Saccharomyces cerevisiae MRP51 Small ribosomal subunit protein bS1m [Q02950]

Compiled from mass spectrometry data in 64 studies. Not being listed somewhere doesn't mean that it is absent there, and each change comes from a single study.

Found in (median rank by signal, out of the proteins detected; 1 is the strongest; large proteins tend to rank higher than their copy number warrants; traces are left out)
- cultured cells	rank 1600 of 3600 (50 studies, middle half 1300 to 1800)
- meiotic cells	rank 1400 of 2600 (1 study)
- colonies	rank 1700 of 2500 (1 study)

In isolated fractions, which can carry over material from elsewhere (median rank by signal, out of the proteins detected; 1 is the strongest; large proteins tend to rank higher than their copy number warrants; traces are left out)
- cultured cells, mitochondria	rank 250 of 2600 (5 studies, 93 to 440)
- cultured cells, 3,000 g pellet	rank 690 of 3900 (1 study)
- cultured cells, 1,000 g pellet	rank 810 of 3900 (1 study)
- cultured cells, nucleus	rank 780 of 3400 (1 study)
- cultured cells, carbonate-washed membranes	rank 850 of 2900 (1 study)

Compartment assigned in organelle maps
- mitochondrion	yeast cells

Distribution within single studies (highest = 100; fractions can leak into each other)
- fractions of cultured cells: carbonate-washed membranes 100, crude membranes 65, whole 41, ER membranes, Rtn1 immunoisolation 13
- fractions of cultured cells: 3,000 g pellet 100, 1,000 g pellet 72, 6,000 g pellet 15, 12,000 g pellet 1

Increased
- 42 °C for 60 min vs 25 °C, Hsf1-depleted Msn2/4-deleted cells — Saccharomyces cerevisiae cells — 4.3× (n=3)
- 37 °C for 60 min vs 25 °C, Hsf1-depleted Msn2/4-deleted cells — Saccharomyces cerevisiae cells — 2.2× (n=3)
- atg13 pho81 double deletion vs wild type, both under nitrogen starvation — Saccharomyces cerevisiae W303-derived yeast cells — 1.5× (n=3)
- ethanol vs glucose as carbon source, wild type — Saccharomyces cerevisiae cells — 1.9× (n=4)
- oleate vs glucose as carbon source — whole cells of Saccharomyces cerevisiae strain BY4741 — 1.6× (n=4)

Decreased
- nitrogen limitation (C/N 30) vs carbon limitation — Saccharomyces cerevisiae chemostat cultures at dilution rate 0.2 per hour — 1.4× (n=2)
- nitrogen limitation (C/N 50) vs carbon limitation — Saccharomyces cerevisiae chemostat cultures at dilution rate 0.2 per hour — 1.8× (n=2)
- nitrogen limitation (C/N 115) vs carbon limitation — Saccharomyces cerevisiae chemostat cultures at dilution rate 0.2 per hour — 2.4× (n=2)
- 10 h vs 0 h in sporulation medium — diploid SK1 budding yeast cells — 1.8× (n=3)
- 8 mM DTT (2 h) vs untreated — whole-cell homogenate of Saccharomyces cerevisiae (strain SSY122) cells grown in SCD medium — 1.6× (n=3)
- prior heat shock vs no heat shock, 1 h glucose starvation with antimycin A — haploid Saccharomyces cerevisiae cells grown in SCD medium — 1.5× (n=4)
- 37 °C vs 23 °C in wild type — mitochondria isolated from Saccharomyces cerevisiae YPH499 cells — 1.8× (n=4)

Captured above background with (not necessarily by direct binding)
- HA-PUB1 WT pull-down vs background control pull-down — anti-HA pull-downs from Saccharomyces cerevisiae cell lysates — 37× (n=5)
- HA-PUB1 mutant N pull-down vs background control pull-down — anti-HA pull-downs from Saccharomyces cerevisiae cell lysates — 3× (n=5)
- telomeric DNA bait vs control DNA bait pull-down — pull-downs with DNA baits from soluble protein extracts of telomerase-negative (tlc1) Saccharomyces cerevisiae cells at senescence — 3.9× (n=4)
- Prp43-TAP pull-down vs untagged control pull-down — TAP pull-downs from Saccharomyces cerevisiae BY4741 cells grown in YPD — 17× (n=4)
- FLAG-tagged Jlp2 pull-down vs HA-tagged Jlp2 control — anti-FLAG pull-downs from Saccharomyces cerevisiae cells — 4.9× (n=4)
- DestniID-Odc1 proximity labeling vs empty-vector control — streptavidin pull-downs of desthiobiotin-labeled proteins from Saccharomyces cerevisiae cells — 2.8× (n=3)